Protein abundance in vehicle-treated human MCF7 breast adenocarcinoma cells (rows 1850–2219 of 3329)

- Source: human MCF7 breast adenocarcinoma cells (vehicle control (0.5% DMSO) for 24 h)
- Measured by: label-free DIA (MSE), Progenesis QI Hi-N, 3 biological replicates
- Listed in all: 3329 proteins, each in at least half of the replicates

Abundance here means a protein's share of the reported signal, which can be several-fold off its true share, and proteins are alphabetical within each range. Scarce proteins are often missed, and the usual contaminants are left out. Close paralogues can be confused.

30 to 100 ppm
- ABCB11, Bile salt export pump
- ABCB4, Phosphatidylcholine translocator ABCB4
- ABHD12, Lysophosphatidylserine lipase ABHD12
- ABRACL, Costars family protein ABRACL
- ACE2, Angiotensin-converting enzyme 2
- ACOT12, Acetyl-coenzyme A thioesterase
- ACSL3, Fatty acid CoA ligase Acsl3
- ACTR1B, Beta-centractin
- ADAMTS9, A disintegrin and metalloproteinase with thrombospondin motifs 9
- ADAP1, Arf-GAP with dual PH domain-containing protein 1
- ADGRG6, Adhesion G-protein coupled receptor G6
- AFG3L2, Mitochondrial inner membrane m-AAA protease component AFG3L2
- AHI1, Jouberin
- AHNAK, Neuroblast differentiation-associated protein AHNAK
- ALDH9A1, 4-trimethylaminobutyraldehyde dehydrogenase
- ANKHD1, Ankyrin repeat and KH domain-containing protein 1
- ANO6, Anoctamin-6
- APPL1, DCC-interacting protein 13-alpha
- ARHGAP23, Rho GTPase-activating protein 23
- ARHGEF28, Rho guanine nucleotide exchange factor 28
- ARID1B, AT-rich interactive domain-containing protein 1B
- ARMH3, Armadillo-like helical domain-containing protein 3
- ARNT2, Aryl hydrocarbon receptor nuclear translocator 2
- ASAP2, Arf-GAP with SH3 domain, ANK repeat and PH domain-containing protein 2
- ATF7IP, Activating transcription factor 7-interacting protein 1
- ATP13A1, Endoplasmic reticulum transmembrane helix translocase
- AUTS2, Autism susceptibility gene 2 protein
- BAIAP2, BAR/IMD domain-containing adapter protein 2
- BAZ2A, Bromodomain adjacent to zinc finger domain protein 2A
- BCAT2, Branched-chain-amino-acid aminotransferase, mitochondrial
- BCOR, BCL-6 corepressor
- BID, BH3-interacting domain death agonist
- BRCA2, Breast cancer type 2 susceptibility protein
- BUB1B-PAK6, BUB1B-PAK6 readthrough
- CAT, Catalase
- CCSER1, Serine-rich coiled-coil domain-containing protein 1
- CDK18, Cyclin-dependent kinase 18
- CENPC, Centromere protein C
- CEP135, Centrosomal protein of 135 kDa
- CLIC3, Chloride intracellular channel protein 3
- CLIP1, CAP-Gly domain-containing linker protein 1
- COG2, Conserved oligomeric Golgi complex subunit 2
- COX7C, Cytochrome c oxidase subunit 7C, mitochondrial
- CRABP1, Cellular retinoic acid-binding protein 1
- CSNK1A1, Casein kinase I isoform alpha
- CSNK2A2, Casein kinase II subunit alpha'
- CTPS2, CTP synthase 2
- CYP20A1, Cytochrome P450 20A1
- CYP2C9, Cytochrome P450 2C9
- DBT, Lipoamide acyltransferase component of branched-chain alpha-keto acid dehydrogenase complex, mitochondrial
- DCAF6, DDB1- and CUL4-associated factor 6
- DDX41, Probable ATP-dependent RNA helicase DDX41
- DENND4C, DENN domain-containing protein 4C
- DLEC1, Deleted in lung and esophageal cancer protein 1
- DNAJC10, DnaJ homolog subfamily C member 10
- DNMBP, Dynamin-binding protein
- DOCK7, Dedicator of cytokinesis protein 7
- DUSP12, Dual specificity protein phosphatase 12
- DYNC1I2, Cytoplasmic dynein 1 intermediate chain 2
- EEFSEC, Selenocysteine-specific elongation factor
- EFCC1, EF-hand and coiled-coil domain-containing protein 1
- EHBP1, EH domain-binding protein 1
- EIF2AK2, Interferon-induced, double-stranded RNA-activated protein kinase
- EIF4A2, Eukaryotic initiation factor 4A-II
- ERCC6L2, DNA excision repair protein ERCC-6-like 2
- ESPN, Espin
- EVL, Ena/VASP-like protein
- EXOSC3, Exosome complex component RRP40
- FAM136A, Protein FAM136A
- FER1L5, Fer-1-like protein 5
- FHAD1, Forkhead-associated domain-containing protein 1
- FOXF1, Forkhead box protein F1
- GABBR2, Gamma-aminobutyric acid type B receptor subunit 2
- GAK, Cyclin-G-associated kinase
- GALNT4, Polypeptide N-acetylgalactosaminyltransferase 4
- GBF1, Golgi-specific brefeldin A-resistance guanine nucleotide exchange factor 1
- GFRA2, GDNF family receptor alpha-2
- GLG1, Golgi apparatus protein 1
- GLS, Glutaminase kidney isoform, mitochondrial
- GOLGA1, Golgin subfamily A member 1
- GOLGA2, Golgin subfamily A member 2
- GPAM, Glycerol-3-phosphate acyltransferase 1, mitochondrial
- GRHPR, Glyoxylate reductase/hydroxypyruvate reductase
- GSS, Glutathione synthetase
- GTF3C2, General transcription factor 3C polypeptide 2
- H3-3A/H3-4/H3-5, Histone H3.3
- HEATR5A, HEAT repeat-containing protein 5A
- HM13, Signal peptide peptidase
- HSPA14, Heat shock 70 kDa protein 14
- HYCC2, Hyccin 2
- IFT172, Intraflagellar transport protein 172 homolog
- IGLON5, IgLON family member 5
- INPP4B, Inositol polyphosphate 4-phosphatase type II
- INTS11, Integrator complex subunit 11
- ITCH, E3 ubiquitin-protein ligase Itchy homolog
- IVD, Isovaleryl-CoA dehydrogenase, mitochondrial
- JAKMIP3, Janus kinase and microtubule-interacting protein 3
- KBTBD11, Kelch repeat and BTB domain-containing protein 11
- KCNQ5, Potassium voltage-gated channel subfamily KQT member 5
- KDM1A, Lysine-specific histone demethylase 1A
- KDM3B, Lysine-specific demethylase 3B
- KIAA2013, Uncharacterized protein KIAA2013
- KIF4B, Chromosome-associated kinesin KIF4B
- LARP7, La-related protein 7
- LAS1L, Ribosomal biogenesis protein LAS1L
- LCP1, Plastin-2
- LDHB, L-lactate dehydrogenase B chain
- LIG3, DNA ligase 3
- LOC101059915, Uncharacterized protein
- LONRF1, LON peptidase N-terminal domain and RING finger protein 1
- LOXHD1, Lipoxygenase homology domain-containing protein 1
- LRRC47, Leucine-rich repeat-containing protein 47
- LRWD1, Leucine-rich repeat and WD repeat-containing protein 1
- LYAR, Cell growth-regulating nucleolar protein
- MADD, MAP kinase-activating death domain protein
- MAN2C1, Alpha-mannosidase 2C1
- MAP3K6, Mitogen-activated protein kinase kinase kinase 6
- MAP4K4, Mitogen-activated protein kinase kinase kinase kinase 4
- MAP7D1, MAP7 domain-containing protein 1
- MAPKAP1, Target of rapamycin complex 2 subunit MAPKAP1
- MAT2B, Methionine adenosyltransferase 2 subunit beta
- MBD2, Methyl-CpG-binding domain protein 2
- MDC1, Mediator of DNA damage checkpoint protein 1
- MEIOC, Meiosis-specific coiled-coil domain-containing protein MEIOC
- MIA2/CTAGE3P, Melanoma inhibitory activity protein 2
- MLPH, Melanophilin
- MOB1B/MOB1A, MOB kinase activator 1B
- MPP7, MAGUK p55 subfamily member 7
- MRC2, C-type mannose receptor 2
- MRPS22, Small ribosomal subunit protein mS22
- MRPS9, Small ribosomal subunit protein uS9m
- MTCH2, Mitochondrial carrier homolog 2
- MTCL1, Microtubule cross-linking factor 1
- MTCL2, Microtubule cross-linking factor 2
- MTRR, Methionine synthase reductase
- MVB12B, Multivesicular body subunit 12B
- MYCBPAP, MYCBP-associated protein
- MYH3, Myosin-3
- MYLK, Myosin light chain kinase, smooth muscle
- MYOM1, Myomesin-1
- MYRFL, Myelin regulatory factor-like protein
- MYT1L, Myelin transcription factor 1-like protein
- NBPF14, Neuroblastoma breakpoint family member 14
- NCS1, Neuronal calcium sensor 1
- NDC80, Kinetochore protein NDC80 homolog
- NDE1, Nuclear distribution protein nudE homolog 1
- NEFM, Neurofilament medium polypeptide
- NFASC, Neurofascin
- NHS, Actin remodeling regulator NHS
- NLRC5, Protein NLRC5
- NLRP1, NACHT, LRR and PYD domains-containing protein 1
- NLRP14, NACHT, LRR and PYD domains-containing protein 14
- NOL8, Nucleolar protein 8
- NOMO3/NOMO2, BOS complex subunit NOMO3
- NRAP, Nebulin-related-anchoring protein
- NRDC, Nardilysin
- PAK4, Serine/threonine-protein kinase PAK 4
- PAM, Peptidyl-glycine alpha-amidating monooxygenase
- PCID2, PCI domain-containing protein 2
- PDGFRA, Platelet-derived growth factor receptor alpha
- PDS5B, Sister chromatid cohesion protein PDS5 homolog B
- PEG3, Paternally-expressed gene 3 protein
- PES1, Pescadillo homolog
- PFKM, ATP-dependent 6-phosphofructokinase, muscle type
- PGM3, Phosphoacetylglucosamine mutase
- PIK3C2B, Phosphatidylinositol 4-phosphate 3-kinase C2 domain-containing subunit beta
- PIK3CG, Phosphatidylinositol 4,5-bisphosphate 3-kinase catalytic subunit gamma isoform
- PLAA, Phospholipase A-2-activating protein
- PLXNA4, Plexin-A4
- PMFBP1, Polyamine-modulated factor 1-binding protein 1
- POLR1A, DNA-directed RNA polymerase I subunit RPA1
- POLR2C, DNA-directed RNA polymerase II subunit RPB3
- PPP6R3, Serine/threonine-protein phosphatase 6 regulatory subunit 3
- PRKCD, Protein kinase C delta type
- PRMT3, Protein arginine N-methyltransferase 3
- PRPF40A, Pre-mRNA-processing factor 40 homolog A
- PRR14L, Protein PRR14L
- PRRC2C, Protein PRRC2C
- PSKH1, Serine/threonine-protein kinase H1
- PTK2B, Protein-tyrosine kinase 2-beta
- RAB12, Ras-related protein Rab-12
- RABL6, Rab-like protein 6
- RANBP6, Ran-binding protein 6
- RAP1GAP, Rap1 GTPase-activating protein 1
- RAPGEF6, Rap guanine nucleotide exchange factor 6
- RBM19, Probable RNA-binding protein 19
- RBM28, RNA-binding protein 28
- RBM6, RNA-binding protein 6
- RECQL, ATP-dependent DNA helicase Q1
- RGPD5/RGPD8, RANBP2-like and GRIP domain-containing protein 5/6
- RNF17, RING finger protein 17
- ROCK1, Rho-associated protein kinase 1
- RPAP3, RNA polymerase II-associated protein 3
- RPS6KA1, Ribosomal protein S6 kinase alpha-1
- RPS6KA3, Ribosomal protein S6 kinase alpha-3
- RRP12, RRP12-like protein
- RRP1B, Ribosomal RNA processing protein 1 homolog B
- RYR3, Ryanodine receptor 3
- SCD, Stearoyl-CoA desaturase
- SEPHS1, Selenide, water dikinase 1
- SEPTIN8, Septin-8
- SH3BGRL3, SH3 domain-binding glutamic acid-rich-like protein 3
- SHMT1, Serine hydroxymethyltransferase, cytosolic
- SIPA1, Signal-induced proliferation-associated protein 1
- SLC4A3, Anion exchange protein 3
- SNX12, Sorting nexin-12
- SNX3, Sorting nexin-3
- SORL1, Sortilin-related receptor
- SPAG16, Sperm-associated antigen 16 protein
- SPAG5, Sperm-associated antigen 5
- SPAG7, Sperm-associated antigen 7
- SPINK5, Serine protease inhibitor Kazal-type 5
- SPPL2A, Signal peptide peptidase-like 2A
- SPPL2B, Signal peptide peptidase-like 2B
- SRCIN1, SRC kinase signaling inhibitor 1
- SRP68, Signal recognition particle subunit SRP68
- SRSF4, Serine/arginine-rich splicing factor 4
- SSC5D, Soluble scavenger receptor cysteine-rich domain-containing protein SSC5D
- SSR1, Translocon-associated protein subunit alpha
- ST3GAL4, CMP-N-acetylneuraminate-beta-galactosamide-alpha-2,3-sialyltransferase 4
- STAM, Signal transducing adapter molecule 1
- STAT3, Signal transducer and activator of transcription 3
- STK26, Serine/threonine-protein kinase 26
- STRN, Striatin
- STX5, Syntaxin-5
- SUCLA2, Succinate--CoA ligase [ADP-forming] subunit beta, mitochondrial
- SURF1, Surfeit locus protein 1
- TAF1B, TATA box-binding protein-associated factor RNA polymerase I subunit B
- TBX1, T-box transcription factor TBX1
- TCEAL4/TCEAL2, Transcription elongation factor A protein-like 4
- TG, Thyroglobulin
- THBS2, Thrombospondin-2
- TIMM44, Mitochondrial import inner membrane translocase subunit TIM44
- TLR2, Toll-like receptor 2
- TNNT2, Troponin T, cardiac muscle
- TOP2B, DNA topoisomerase 2-beta
- TTC3, E3 ubiquitin-protein ligase TTC3
- UACA, Uveal autoantigen with coiled-coil domains and ankyrin repeats
- UBR1, E3 ubiquitin-protein ligase UBR1
- UHRF1, E3 ubiquitin-protein ligase UHRF1
- URGCP, Up-regulator of cell proliferation
- VPS28, Vacuolar protein sorting-associated protein 28 homolog
- VPS33B, Vacuolar protein sorting-associated protein 33B
- VWA5A, von Willebrand factor A domain-containing protein 5A
- WDR3, WD repeat-containing protein 3
- WDR75, WD repeat-containing protein 75
- WSCD1, Sialate:O-sulfotransferase 1
- XPO7, Exportin-7
- YY1AP1, YY1-associated protein 1
- ZBTB40, Zinc finger and BTB domain-containing protein 40
- ZCCHC8, Zinc finger CCHC domain-containing protein 8
- ZFR, Zinc finger RNA-binding protein
- ZKSCAN1, Zinc finger protein with KRAB and SCAN domains 1
- ZNF184, Zinc finger protein 184
- ZNF366, Zinc finger protein 366
- ZNF516, Zinc finger protein 516
- ZNF518B, Zinc finger protein 518B
- ZW10, Centromere/kinetochore protein zw10 homolog

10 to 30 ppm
- ADAMTS1, A disintegrin and metalloproteinase with thrombospondin motifs 1
- ADAMTS8, A disintegrin and metalloproteinase with thrombospondin motifs 8
- ADNP, Activity-dependent neuroprotector homeobox protein
- AGK, Acylglycerol kinase, mitochondrial
- AGO1, Protein argonaute-1
- ALDH16A1, Aldehyde dehydrogenase family 16 member A1
- ALDH3A2, Aldehyde dehydrogenase family 3 member A2
- ALDH4A1, Delta-1-pyrroline-5-carboxylate dehydrogenase, mitochondrial
- ANO1, Anoctamin-1
- ATP6V1C2, V-type proton ATPase subunit C 2
- BCAS3, BCAS3 microtubule associated cell migration factor
- BRIX1, Ribosome biogenesis protein BRX1 homolog
- BRPF3, Bromodomain and PHD finger-containing protein 3
- CA14, Carbonic anhydrase 14
- CCDC136, Coiled-coil domain-containing protein 136
- CCDC171, Coiled-coil domain-containing protein 171
- CCDC88C, Protein Daple
- CD163L1, Scavenger receptor cysteine-rich type 1 protein M160
- CD226, CD226 antigen
- CDH1, Cadherin-1
- CEP162/STMP1, Centrosomal protein of 162 kDa
- COG1, Conserved oligomeric Golgi complex subunit 1
- COX15, Heme A synthase COX15
- CPAMD8, C3 and PZP-like alpha-2-macroglobulin domain-containing protein 8
- CUL7, Cullin-7
- CWF19L2, CWF19-like protein 2
- CYP2A6, Cytochrome P450 2A6
- DDX23, Probable ATP-dependent RNA helicase DDX23
- DGKH, Diacylglycerol kinase eta
- DHCR24, Delta(24)-sterol reductase
- DHX38, Pre-mRNA-splicing factor ATP-dependent RNA helicase PRP16
- DQX1, ATP-dependent RNA helicase homolog DQX1
- EHD4, EH domain-containing protein 4
- ELL, RNA polymerase II elongation factor ELL
- EML6, Echinoderm microtubule-associated protein-like 6
- EPHB3, Ephrin type-B receptor 3
- ERBB3, Receptor tyrosine-protein kinase erbB-3
- ERMN, Ermin
- ETAA1, Ewing's tumor-associated antigen 1
- FAM98B, Protein FAM98B
- FBXL13, F-box and leucine-rich repeat protein 13
- FYCO1, FYVE and coiled-coil domain-containing protein 1
- GAD2, Glutamate decarboxylase 2
- GBA3, Cytosolic beta-glucosidase
- GFRA1, GDNF family receptor alpha-1
- GTF3C4, General transcription factor 3C polypeptide 4
- H2AX, Histone H2AX
- HSP90AB4P, Putative heat shock protein HSP 90-beta 4
- IGSF1, Immunoglobulin superfamily member 1
- KBTBD12, Kelch repeat and BTB domain-containing protein 12
- KDELR1, ER lumen protein-retaining receptor 1
- KIF20B, Kinesin-like protein KIF20B
- KIZ, Centrosomal protein kizuna
- L1RE1, LINE-1 retrotransposable element ORF1 protein
- LIPE, Hormone-sensitive lipase
- LMO7, LIM domain only protein 7
- LUC7L, Putative RNA-binding protein Luc7-like 1
- LYPD3, Ly6/PLAUR domain-containing protein 3
- MET, Hepatocyte growth factor receptor
- MIGA2, Mitoguardin 2
- MINPP1, Multiple inositol polyphosphate phosphatase 1
- MIPEP, Mitochondrial intermediate peptidase
- MMS19, MMS19 nucleotide excision repair protein homolog
- MTO1, 5-taurinomethyluridine-[tRNA] synthase subunit MTO1, mitochondrial
- MYEF2, Myelin expression factor 2
- MYH11, Myosin-11
- NCAPG, Condensin complex subunit 3
- NDUFS2, NADH dehydrogenase [ubiquinone] iron-sulfur protein 2, mitochondrial
- NEK10, Serine/threonine-protein kinase Nek10
- NELFA, Negative elongation factor A
- NRXN2, Neurexin-2
- OLIG2, Oligodendrocyte transcription factor 2
- PACS1, Phosphofurin acidic cluster sorting protein 1
- PBX3, Pre-B-cell leukemia transcription factor 3
- PDE4D, 3',5'-cyclic-AMP phosphodiesterase 4D
- PLXNA2, Plexin-A2
- PNKP, Bifunctional polynucleotide phosphatase/kinase
- POLDIP2, Polymerase delta-interacting protein 2
- PTPN23, Tyrosine-protein phosphatase non-receptor type 23
- RASGRF2, Ras-specific guanine nucleotide-releasing factor 2
- RGN, Regucalcin
- RNF112, RING finger protein 112
- SCPEP1, Retinoid-inducible serine carboxypeptidase
- SEC24B, Protein transport protein Sec24B
- SEC61A1, Protein transport protein Sec61 subunit alpha isoform 1
- SEMA3A, Semaphorin-3A
- SETX, Probable helicase senataxin
- SLC12A9, Solute carrier family 12 member 9
- SMN1, Survival motor neuron protein
- STAG2, Cohesin subunit SA-2
- TBC1D31, TBC1 domain family member 31
- TBCEL, Tubulin-specific chaperone cofactor E-like protein
- TEX10, Testis-expressed protein 10
- THSD7A, Thrombospondin type-1 domain-containing protein 7A
- TICRR, Treslin
- TMCO5A, Transmembrane and coiled-coil domain-containing protein 5A
- TPST2, Protein-tyrosine sulfotransferase 2
- TRIM45, E3 ubiquitin-protein ligase TRIM45
- TRPM4, Transient receptor potential cation channel subfamily M member 4
- TUBAL3, Tubulin alpha chain-like 3
- TUBGCP2, Gamma-tubulin complex component 2
- UBA6, Ubiquitin-like modifier-activating enzyme 6
- UBE2Z, Ubiquitin-conjugating enzyme E2 Z
- VAC14, Protein VAC14 homolog
- VAMP7, Vesicle-associated membrane protein 7
- VPS16, Vacuolar protein sorting-associated protein 16 homolog
- VPS4B, Vacuolar protein sorting-associated protein 4B
- WAPL, Wings apart-like protein homolog
- WDR36, WD repeat-containing protein 36
- WDR5, WD repeat-containing protein 5
- WDR82, WD repeat-containing protein 82
- WIZ, Protein Wiz